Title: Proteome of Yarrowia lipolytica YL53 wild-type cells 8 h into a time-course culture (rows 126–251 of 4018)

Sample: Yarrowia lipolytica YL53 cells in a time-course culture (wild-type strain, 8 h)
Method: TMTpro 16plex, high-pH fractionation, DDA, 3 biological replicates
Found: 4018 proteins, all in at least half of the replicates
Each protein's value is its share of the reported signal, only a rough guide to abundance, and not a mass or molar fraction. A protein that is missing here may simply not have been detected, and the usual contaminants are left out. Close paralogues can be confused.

{"id": "YALI_CBS10739_C008340.1", "protein": "Note:Similar to sam1 S-adenosylmethionine synthase (Schizosaccharomyces pombe (strain 972 / ATCC 24843))", "amount (%)": 0.13}
{"id": "YALI_CBS10739_A003070.1", "protein": "Note:Similar to TFP1 V-type proton ATPase catalytic subunit A (Candida albicans (strain SC5314 / ATCC MYA-2876))", "amount (%)": 0.13}
{"id": "YALI_CBS10739_C007560.1", "protein": "Note:Similar to TEF4 Elongation factor 1-gamma 2 (Saccharomyces cerevisiae (strain ATCC 204508 / S288c))", "amount (%)": 0.13}
{"id": "YALI_CBS10739_D005690.1", "protein": "Note:Similar to RPS21B Small ribosomal subunit protein eS21 (Candida albicans (strain SC5314 / ATCC MYA-2876))", "amount (%)": 0.13}
{"id": "YALI_CBS10739_B000520.1", "protein": "Note:Similar to LEU1 3-isopropylmalate dehydratase (Saccharomyces cerevisiae (strain ATCC 204508 / S288c))", "amount (%)": 0.13}
{"id": "YALI_CBS10739_D009800.1", "protein": "Note:Protein of unknown function", "amount (%)": 0.13}
{"id": "YALI_CBS10739_D004330.1", "protein": "Note:Similar to LYS12 Homoisocitrate dehydrogenase, mitochondrial (Saccharomyces cerevisiae (strain ATCC 204508 / S288c))", "amount (%)": 0.12}
{"id": "YALI_CBS10739_F001140.1", "protein": "Note:Similar to SES1 Serine--tRNA ligase, cytoplasmic (Candida albicans (strain SC5314 / ATCC MYA-2876))", "amount (%)": 0.12}
{"id": "ADK1", "protein": "Note:Similar to ADK1 Adenylate kinase (Yarrowia lipolytica (strain CLIB 122 / E 150))", "amount (%)": 0.12}
{"id": "YALI_CBS10739_D004670.1", "protein": "Note:Similar to MCR1 NADH-cytochrome b5 reductase 2 (Yarrowia lipolytica (strain CLIB 122 / E 150))", "amount (%)": 0.12}
{"id": "YALI_CBS10739_C003750.1", "protein": "Note:Similar to STM1 Ribosome-associated protein STM1 (Candida albicans (strain SC5314 / ATCC MYA-2876))", "amount (%)": 0.12}
{"id": "YALI_CBS10739_A000830.1", "protein": "Note:Similar to UGP1 UTP--glucose-1-phosphate uridylyltransferase (Candida albicans (strain SC5314 / ATCC MYA-2876))", "amount (%)": 0.12}
{"id": "YALI_CBS10739_E011350.1", "protein": "Note:Similar to RPL6 Large ribosomal subunit protein eL6 (Candida albicans (strain SC5314 / ATCC MYA-2876))", "amount (%)": 0.12}
{"id": "YALI_CBS10739_E002710.1", "protein": "Note:Similar to UBA1 Ubiquitin-activating enzyme E1 1 (Candida albicans (strain WO-1))", "amount (%)": 0.12}
{"id": "YALI_CBS10739_C002720.1", "protein": "Note:Similar to RPL4B Large ribosomal subunit protein uL4 (Candida albicans (strain SC5314 / ATCC MYA-2876))", "amount (%)": 0.12}
{"id": "YALI_CBS10739_D008880.1", "protein": "Note:Similar to tea1 Tip elongation aberrant protein 1 (Schizosaccharomyces pombe (strain 972 / ATCC 24843))", "amount (%)": 0.12}
{"id": "YALI_CBS10739_D000710.1", "protein": "Note:Similar to YNL134C Uncharacterized protein YNL134C (Saccharomyces cerevisiae (strain ATCC 204508 / S288c))", "amount (%)": 0.12}
{"id": "TIF32", "protein": "Note:Similar to TIF32 Eukaryotic translation initiation factor 3 subunit A (Yarrowia lipolytica (strain CLIB 122 / E 150))", "amount (%)": 0.12}
{"id": "YALI_CBS10739_E011880.1", "protein": "Note:Similar to RPL9B Large ribosomal subunit protein uL6 (Candida albicans (strain SC5314 / ATCC MYA-2876))", "amount (%)": 0.12}
{"id": "YALI_CBS10739_D004620.1", "protein": "Note:Similar to CCT8 T-complex protein 1 subunit theta (Saccharomyces cerevisiae (strain ATCC 204508 / S288c))", "amount (%)": 0.12}
{"id": "YALI_CBS10739_D008420.1", "protein": "Note:Similar to RPS18 Small ribosomal subunit protein uS13 (Candida albicans (strain SC5314 / ATCC MYA-2876))", "amount (%)": 0.12}
{"id": "YALI_CBS10739_A006890.1", "protein": "Note:Similar to btcD Alpha-ketoglutarate-dependent dioxygenase btcD (Neocamarosporium betae)", "amount (%)": 0.12}
{"id": "YALI_CBS10739_E000290.1", "protein": "Note:Protein of unknown function", "amount (%)": 0.12}
{"id": "YALI_CBS10739_E009270.1", "protein": "Note:Similar to gsdA Glucose-6-phosphate 1-dehydrogenase (Emericella nidulans (strain FGSC A4 / ATCC 38163 / CBS 112.46 / NRRL 194 / M139))", "amount (%)": 0.12}
{"id": "OLA1", "protein": "Note:Similar to OLA1 Obg-like ATPase 1 (Saccharomyces cerevisiae (strain ATCC 204508 / S288c))", "amount (%)": 0.12}
{"id": "YALI_CBS10739_F006820.1", "protein": "Note:Similar to KRS1 Lysine--tRNA ligase, cytoplasmic (Saccharomyces cerevisiae (strain ATCC 204508 / S288c))", "amount (%)": 0.12}
{"id": "YALI_CBS10739_D004690.1", "protein": "Note:Similar to YJL045W Succinate dehydrogenase [ubiquinone] flavoprotein subunit 2, mitochondrial (Saccharomyces cerevisiae (strain ATCC 204508 / S288c))", "amount (%)": 0.12}
{"id": "ICL1", "protein": "Note:Similar to ICL1 Isocitrate lyase (Yarrowia lipolytica (strain CLIB 122 / E 150))", "amount (%)": 0.12}
{"id": "YALI_CBS10739_D006580.1", "protein": "Note:Similar to PFK1 ATP-dependent 6-phosphofructokinase (Yarrowia lipolytica (strain CLIB 122 / E 150))", "amount (%)": 0.12}
{"id": "YALI_CBS10739_C010890.1", "protein": "Note:Similar to RPS19B Small ribosomal subunit protein eS19B (Saccharomyces cerevisiae (strain ATCC 204508 / S288c))", "amount (%)": 0.12}
{"id": "YALI_CBS10739_C001530.1", "protein": "Note:Similar to RPS25B Small ribosomal subunit protein eS25 (Candida albicans (strain SC5314 / ATCC MYA-2876))", "amount (%)": 0.12}
{"id": "YALI_CBS10739_F003990.1", "protein": "Note:Similar to dak2 Dihydroxyacetone kinase 2 (Schizosaccharomyces pombe (strain 972 / ATCC 24843))", "amount (%)": 0.12}
{"id": "YALI_CBS10739_E006000.1", "protein": "Note:Similar to GRS1 Glycine--tRNA ligase 1, mitochondrial (Saccharomyces cerevisiae (strain ATCC 204508 / S288c))", "amount (%)": 0.12}
{"id": "YALI_CBS10739_A003030.1", "protein": "Note:Similar to YMR027W Damage-control phosphatase YMR027W (Saccharomyces cerevisiae (strain ATCC 204508 / S288c))", "amount (%)": 0.12}
{"id": "YALI_CBS10739_E008620.1", "protein": "Note:Similar to ARO8 Aromatic/aminoadipate aminotransferase 1 (Saccharomyces cerevisiae (strain ATCC 204508 / S288c))", "amount (%)": 0.12}
{"id": "YALI_CBS10739_D005440.1", "protein": "Note:Similar to PMM1 Phosphomannomutase (Candida albicans (strain SC5314 / ATCC MYA-2876))", "amount (%)": 0.11}
{"id": "YALI_CBS10739_C011760.1", "protein": "Note:Similar to aciA Formate dehydrogenase (Emericella nidulans (strain FGSC A4 / ATCC 38163 / CBS 112.46 / NRRL 194 / M139))", "amount (%)": 0.11}
{"id": "YALI_CBS10739_B001660.1", "protein": "Note:Similar to INO1 Inositol-3-phosphate synthase (Saccharomyces cerevisiae (strain ATCC 204508 / S288c))", "amount (%)": 0.11}
{"id": "YALI_CBS10739_B006370.1", "protein": "", "amount (%)": 0.11}
{"id": "YALI_CBS10739_E006880.1", "protein": "Note:Similar to XPT1 Xanthine phosphoribosyltransferase 1 (Saccharomyces cerevisiae (strain ATCC 204508 / S288c))", "amount (%)": 0.11}
{"id": "YALI_CBS10739_F005990.1", "protein": "Note:Similar to SPBC1703.13c Probable mitochondrial phosphate carrier protein (Schizosaccharomyces pombe (strain 972 / ATCC 24843))", "amount (%)": 0.11}
{"id": "SEC31", "protein": "Note:Similar to SEC31 Protein transport protein SEC31 (Yarrowia lipolytica (strain CLIB 122 / E 150))", "amount (%)": 0.11}
{"id": "YALI_CBS10739_C003720.1", "protein": "Note:Similar to RPL16A Large ribosomal subunit protein uL13 (Candida albicans (strain SC5314 / ATCC MYA-2876))", "amount (%)": 0.11}
{"id": "YALI_CBS10739_F003680.1", "protein": "Note:Similar to rps-5 Small ribosomal subunit protein uS7 (Neurospora crassa (strain ATCC 24698 / 74-OR23-1A / CBS 708.71 / DSM 1257 / FGSC 987))", "amount (%)": 0.11}
{"id": "YALI_CBS10739_F007220.1", "protein": "Note:Similar to B7H23.070 Mitochondrial outer membrane protein porin (Neurospora crassa (strain ATCC 24698 / 74-OR23-1A / CBS 708.71 / DSM 1257 / FGSC 987))", "amount (%)": 0.11}
{"id": "YALI_CBS10739_C000100.1", "protein": "Note:Similar to ILV2 Acetolactate synthase catalytic subunit, mitochondrial (Saccharomyces cerevisiae (strain ATCC 204508 / S288c))", "amount (%)": 0.11}
{"id": "YALI_CBS10739_C009750.1", "protein": "Note:Similar to ARG5,6 Protein ARG5,6, mitochondrial (Candida albicans)", "amount (%)": 0.11}
{"id": "YALI_CBS10739_C010700.1", "protein": "Note:Similar to ARO3 Phospho-2-dehydro-3-deoxyheptonate aldolase, phenylalanine-inhibited (Saccharomyces cerevisiae (strain ATCC 204508 / S288c))", "amount (%)": 0.11}
{"id": "ATP7", "protein": "Note:Similar to ATP7 ATP synthase subunit d, mitochondrial (Yarrowia lipolytica (strain CLIB 122 / E 150))", "amount (%)": 0.11}
{"id": "YALI_CBS10739_E011600.1", "protein": "Note:Similar to GUS1 Glutamate--tRNA ligase, cytoplasmic (Saccharomyces cerevisiae (strain ATCC 204508 / S288c))", "amount (%)": 0.11}
{"id": "YALI_CBS10739_C004980.1", "protein": "Note:Similar to RPL27A Large ribosomal subunit protein eL27A (Saccharomyces cerevisiae (strain ATCC 204508 / S288c))", "amount (%)": 0.11}
{"id": "YALI_CBS10739_E006460.1", "protein": "Note:Similar to acuE Malate synthase, glyoxysomal (Emericella nidulans (strain FGSC A4 / ATCC 38163 / CBS 112.46 / NRRL 194 / M139))", "amount (%)": 0.11}
{"id": "YALI_CBS10739_D009560.1", "protein": "", "amount (%)": 0.11}
{"id": "YALI_CBS10739_E005960.1", "protein": "Note:Similar to RPS2 Small ribosomal subunit protein uS5 (Saccharomyces cerevisiae (strain ATCC 204508 / S288c))", "amount (%)": 0.11}
{"id": "YALI_CBS10739_E007230.1", "protein": "Note:Protein of unknown function", "amount (%)": 0.11}
{"id": "YALI_CBS10739_B003770.1", "protein": "Note:Similar to acu-6 Phosphoenolpyruvate carboxykinase (ATP) (Neurospora crassa (strain ATCC 24698 / 74-OR23-1A / CBS 708.71 / DSM 1257 / FGSC 987))", "amount (%)": 0.11}
{"id": "YALI_CBS10739_F007510.1", "protein": "Note:Similar to LAP3 Cysteine proteinase 1, mitochondrial (Saccharomyces cerevisiae (strain RM11-1a))", "amount (%)": 0.11}
{"id": "YALI_CBS10739_A004920.1", "protein": "Note:Similar to ADH2 Alcohol dehydrogenase 2 (Yarrowia lipolytica (strain CLIB 122 / E 150))", "amount (%)": 0.11}
{"id": "YALI_CBS10739_D001880.1", "protein": "Note:Similar to tca-9 Succinate--CoA ligase", "amount (%)": 0.11}
{"id": "YALI_CBS10739_E009140.1", "protein": "Note:Similar to RPL5 Large ribosomal subunit protein uL18 (Candida albicans (strain SC5314 / ATCC MYA-2876))", "amount (%)": 0.11}
{"id": "YALI_CBS10739_C011190.1", "protein": "Note:Similar to GVP36 Protein GVP36 (Saccharomyces cerevisiae (strain ATCC 204508 / S288c))", "amount (%)": 0.11}
{"id": "YALI_CBS10739_A004120.1", "protein": "Note:Similar to ASN2 Asparagine synthetase [glutamine-hydrolyzing] 2 (Saccharomyces cerevisiae (strain ATCC 204508 / S288c))", "amount (%)": 0.11}
{"id": "YALI_CBS10739_B001400.1", "protein": "Note:Similar to BGL2 Glucan 1,3-beta-glucosidase BGL2 (Candida albicans (strain SC5314 / ATCC MYA-2876))", "amount (%)": 0.11}
{"id": "YALI_CBS10739_C001990.1", "protein": "Note:Similar to RPS28B Small ribosomal subunit protein eS28 (Candida albicans (strain SC5314 / ATCC MYA-2876))", "amount (%)": 0.11}
{"id": "YALI_CBS10739_D010000.1", "protein": "Note:Similar to ADE17 Bifunctional purine biosynthesis protein ADE17 (Saccharomyces cerevisiae (strain ATCC 204508 / S288c))", "amount (%)": 0.11}
{"id": "YALI_CBS10739_F009620.1", "protein": "Note:Similar to Calmodulin (Macrocystis pyrifera)", "amount (%)": 0.11}
{"id": "YALI_CBS10739_E004220.1", "protein": "Note:Similar to COX6 Cytochrome c oxidase subunit 6, mitochondrial (Saccharomyces cerevisiae (strain ATCC 204508 / S288c))", "amount (%)": 0.11}
{"id": "YALI_CBS10739_E000320.1", "protein": "Note:Similar to RPL14B Large ribosomal subunit protein eL14B (Saccharomyces cerevisiae (strain ATCC 204508 / S288c))", "amount (%)": 0.11}
{"id": "YALI_CBS10739_E016870.1", "protein": "Note:Similar to ish1 Stress response protein ish1 (Schizosaccharomyces pombe (strain 972 / ATCC 24843))", "amount (%)": 0.11}
{"id": "YALI_CBS10739_E013040.1", "protein": "Note:Similar to VAS1 Valine--tRNA ligase, mitochondrial (Saccharomyces cerevisiae (strain ATCC 204508 / S288c))", "amount (%)": 0.11}
{"id": "YALI_CBS10739_B006340.1", "protein": "Note:Similar to EDE1 EH domain-containing and endocytosis protein 1 (Saccharomyces cerevisiae (strain ATCC 204508 / S288c))", "amount (%)": 0.11}
{"id": "YALI_CBS10739_E015250.1", "protein": "Note:Similar to RPL25 Large ribosomal subunit protein uL23 (Cyberlindnera jadinii)", "amount (%)": 0.11}
{"id": "YALI_CBS10739_D011290.1", "protein": "Note:Similar to ARG1 Argininosuccinate synthase (Saccharomyces cerevisiae (strain ATCC 204508 / S288c))", "amount (%)": 0.11}
{"id": "YALI_CBS10739_E005890.1", "protein": "Note:Protein of unknown function", "amount (%)": 0.11}
{"id": "YALI_CBS10739_D003490.1", "protein": "Note:Similar to SLM1 Phosphatidylinositol 4,5-bisphosphate-binding protein SLM1 (Saccharomyces cerevisiae (strain ATCC 204508 / S288c))", "amount (%)": 0.1}
{"id": "MIC60", "protein": "Note:Similar to MIC60 MICOS complex subunit MIC60 (Yarrowia lipolytica (strain CLIB 122 / E 150))", "amount (%)": 0.1}
{"id": "HTB1", "protein": "Note:Similar to HTB1 Histone H2B (Yarrowia lipolytica (strain CLIB 122 / E 150))", "amount (%)": 0.1}
{"id": "YALI_CBS10739_F008630.1", "protein": "Note:Similar to RPL10A Large ribosomal subunit protein uL1 (Candida albicans (strain SC5314 / ATCC MYA-2876))", "amount (%)": 0.1}
{"id": "YALI_CBS10739_A000340.1", "protein": "Note:Similar to SPCC965.06 Putative voltage-gated potassium channel subunit beta (Schizosaccharomyces pombe (strain 972 / ATCC 24843))", "amount (%)": 0.1}
{"id": "CTM2", "protein": "Note:Similar to ptf1 Pdp3-interacting factor 1 (Schizosaccharomyces pombe (strain 972 / ATCC 24843))", "amount (%)": 0.1}
{"id": "YALI_CBS10739_E017260.1", "protein": "Note:Similar to MIS1 C-1-tetrahydrofolate synthase, mitochondrial (Saccharomyces cerevisiae (strain ATCC 204508 / S288c))", "amount (%)": 0.1}
{"id": "YALI_CBS10739_C004610.1", "protein": "Note:Similar to RPS10 Small ribosomal subunit protein eS10 (Candida albicans (strain SC5314 / ATCC MYA-2876))", "amount (%)": 0.1}
{"id": "YALI_CBS10739_C001960.1", "protein": "Note:Similar to RPL34B Large ribosomal subunit protein eL34 (Candida albicans (strain SC5314 / ATCC MYA-2876))", "amount (%)": 0.1}
{"id": "YALI_CBS10739_E005410.1", "protein": "Note:Similar to cdb4 Curved DNA-binding protein (Schizosaccharomyces pombe (strain 972 / ATCC 24843))", "amount (%)": 0.1}
{"id": "MET3", "protein": "Note:Similar to MET3 Sulfate adenylyltransferase (Yarrowia lipolytica (strain CLIB 122 / E 150))", "amount (%)": 0.1}
{"id": "YALI_CBS10739_D002460.1", "protein": "Note:Similar to ehd3 Small ribosomal subunit protein mS47 (Neurospora crassa (strain ATCC 24698 / 74-OR23-1A / CBS 708.71 / DSM 1257 / FGSC 987))", "amount (%)": 0.1}
{"id": "YALI_CBS10739_F006270.1", "protein": "Note:Similar to YALI0F14839g Eukaryotic translation initiation factor 3 subunit D (Yarrowia lipolytica (strain CLIB 122 / E 150))", "amount (%)": 0.1}
{"id": "YALI_CBS10739_E005910.1", "protein": "Note:Similar to FMDH Formate dehydrogenase (Pichia angusta)", "amount (%)": 0.1}
{"id": "YALI_CBS10739_F003710.1", "protein": "Note:Similar to QCR2 Cytochrome b-c1 complex subunit 2, mitochondrial (Yarrowia lipolytica (strain CLIB 122 / E 150))", "amount (%)": 0.1}
{"id": "YALI_CBS10739_E007270.1", "protein": "Note:Similar to ADH2 Alcohol dehydrogenase 2 (Yarrowia lipolytica (strain CLIB 122 / E 150))", "amount (%)": 0.1}
{"id": "YALI_CBS10739_E005820.1", "protein": "Note:Similar to hrb1 Serine/arginine (SR)-type shuttling mRNA binding protein (Schizosaccharomyces pombe (strain 972 / ATCC 24843))", "amount (%)": 0.1}
{"id": "YALI_CBS10739_D006380.1", "protein": "Note:Similar to ACADSB Short/branched chain specific acyl-CoA dehydrogenase, mitochondrial (Pongo abelii)", "amount (%)": 0.1}
{"id": "YALI_CBS10739_F001830.1", "protein": "Note:Similar to GPH1 Glycogen phosphorylase (Saccharomyces cerevisiae (strain ATCC 204508 / S288c))", "amount (%)": 0.1}
{"id": "YALI_CBS10739_E000360.1", "protein": "Note:Similar to mcsA 2-methylcitrate synthase, mitochondrial (Fusarium solani)", "amount (%)": 0.1}
{"id": "YALI_CBS10739_A000310.1", "protein": "Note:Similar to FUN12 Eukaryotic translation initiation factor 5B (Saccharomyces cerevisiae (strain ATCC 204508 / S288c))", "amount (%)": 0.099}
{"id": "ADE1", "protein": "Note:Similar to ADE1 Bifunctional purine biosynthetic protein ADE1 (Yarrowia lipolytica (strain CLIB 122 / E 150))", "amount (%)": 0.099}
{"id": "YALI_CBS10739_D003110.1", "protein": "Note:Similar to xyl1 Probable NAD(P)H-dependent D-xylose reductase xyl1 (Emericella nidulans (strain FGSC A4 / ATCC 38163 / CBS 112.46 / NRRL 194 / M139))", "amount (%)": 0.099}
{"id": "YALI_CBS10739_C001850.2", "protein": "Note:Similar to tif471 Eukaryotic translation initiation factor 4 gamma (Schizosaccharomyces pombe (strain 972 / ATCC 24843))", "amount (%)": 0.099}
{"id": "YALI_CBS10739_F002650.1", "protein": "Note:Similar to RPS12 Small ribosomal subunit protein eS12 (Candida albicans (strain SC5314 / ATCC MYA-2876))", "amount (%)": 0.098}
{"id": "YALI_CBS10739_E003820.1", "protein": "Note:Similar to CYS4 Cystathionine beta-synthase (Saccharomyces cerevisiae (strain ATCC 204508 / S288c))", "amount (%)": 0.098}
{"id": "YALI_CBS10739_E005260.1", "protein": "Note:Similar to IVD Isovaleryl-CoA dehydrogenase, mitochondrial (Arabidopsis thaliana)", "amount (%)": 0.098}
{"id": "YALI_CBS10739_F000270.1", "protein": "Note:Similar to HSP31 Glutathione-independent glyoxalase HSP31 (Saccharomyces cerevisiae (strain ATCC 204508 / S288c))", "amount (%)": 0.098}
{"id": "YALI_CBS10739_C010850.1", "protein": "Note:Similar to gto2 Glutathione S-transferase omega-like 2 (Schizosaccharomyces pombe (strain 972 / ATCC 24843))", "amount (%)": 0.098}
{"id": "YALI_CBS10739_B004970.1", "protein": "Note:Similar to CIR1 Probable electron transfer flavoprotein subunit beta (Saccharomyces cerevisiae (strain ATCC 204508 / S288c))", "amount (%)": 0.097}
{"id": "YALI_CBS10739_C006630.1", "protein": "Note:Similar to CAT2 Carnitine O-acetyltransferase, mitochondrial (Candida tropicalis)", "amount (%)": 0.097}
{"id": "YALI_CBS10739_E006730.1", "protein": "Note:Similar to MET10 Sulfite reductase", "amount (%)": 0.097}
{"id": "YALI_CBS10739_E008720.1", "protein": "Note:Similar to RPL26B Large ribosomal subunit protein uL24B (Saccharomyces cerevisiae (strain ATCC 204508 / S288c))", "amount (%)": 0.097}
{"id": "YALI_CBS10739_A000100.1", "protein": "Note:Similar to ILS1 Isoleucine--tRNA ligase, cytoplasmic (Saccharomyces cerevisiae (strain ATCC 204508 / S288c))", "amount (%)": 0.096}
{"id": "YALI_CBS10739_E009890.1", "protein": "Note:Similar to tca-8 Succinate--CoA ligase", "amount (%)": 0.095}
{"id": "YALI_CBS10739_D008400.1", "protein": "Note:Similar to CCT3 T-complex protein 1 subunit gamma (Saccharomyces cerevisiae (strain ATCC 204508 / S288c))", "amount (%)": 0.095}
{"id": "YALI_CBS10739_E012690.1", "protein": "Note:Similar to ACH1 Acetyl-CoA hydrolase (Yarrowia lipolytica (strain CLIB 122 / E 150))", "amount (%)": 0.094}
{"id": "YALI_CBS10739_D002500.1", "protein": "Note:Similar to idh2 Isocitrate dehydrogenase", "amount (%)": 0.094}
{"id": "YALI_CBS10739_C008630.1", "protein": "Note:Similar to TSA1B Peroxiredoxin TSA1-B (Candida albicans (strain SC5314 / ATCC MYA-2876))", "amount (%)": 0.094}
{"id": "YALI_CBS10739_D003330.1", "protein": "Note:Similar to HSA1 Heat shock protein 70 1 (Pichia angusta)", "amount (%)": 0.094}
{"id": "YALI_CBS10739_C007160.1", "protein": "Note:Similar to APE2 Aminopeptidase 2, mitochondrial (Saccharomyces cerevisiae (strain ATCC 204508 / S288c))", "amount (%)": 0.094}
{"id": "RPL7", "protein": "Note:Similar to RPL7 Large ribosomal subunit protein uL30 (Yarrowia lipolytica (strain CLIB 122 / E 150))", "amount (%)": 0.094}
{"id": "YALI_CBS10739_E007390.1", "protein": "Note:Similar to GLR1 Glutathione reductase (Yarrowia lipolytica (strain CLIB 122 / E 150))", "amount (%)": 0.094}
{"id": "YALI_CBS10739_F006090.1", "protein": "Note:Similar to RPS17B Small ribosomal subunit protein eS17 (Candida albicans (strain SC5314 / ATCC MYA-2876))", "amount (%)": 0.093}
{"id": "YALI_CBS10739_E005560.1", "protein": "", "amount (%)": 0.093}
{"id": "YALI_CBS10739_F007460.1", "protein": "Note:Similar to DUG1 Cys-Gly metallodipeptidase DUG1 (Candida albicans (strain SC5314 / ATCC MYA-2876))", "amount (%)": 0.093}
{"id": "YALI_CBS10739_D010320.1", "protein": "Note:Similar to cysD Homocysteine synthase (Emericella nidulans (strain FGSC A4 / ATCC 38163 / CBS 112.46 / NRRL 194 / M139))", "amount (%)": 0.093}
{"id": "YALI_CBS10739_C004030.1", "protein": "Note:Protein of unknown function", "amount (%)": 0.092}
{"id": "YALI_CBS10739_C005800.1", "protein": "Note:Similar to SUP35 Eukaryotic peptide chain release factor GTP-binding subunit (Candida maltosa)", "amount (%)": 0.092}
{"id": "PRT1", "protein": "Note:Similar to PRT1 Eukaryotic translation initiation factor 3 subunit B (Yarrowia lipolytica (strain CLIB 122 / E 150))", "amount (%)": 0.092}
{"id": "YALI_CBS10739_C006010.1", "protein": "Note:Similar to LHS1 Heat shock protein 70 homolog LHS1 (Saccharomyces cerevisiae (strain ATCC 204508 / S288c))", "amount (%)": 0.092}
{"id": "YALI_CBS10739_A003060.1", "protein": "Note:Similar to gcv2 Putative glycine dehydrogenase (decarboxylating), mitochondrial (Schizosaccharomyces pombe (strain 972 / ATCC 24843))", "amount (%)": 0.092}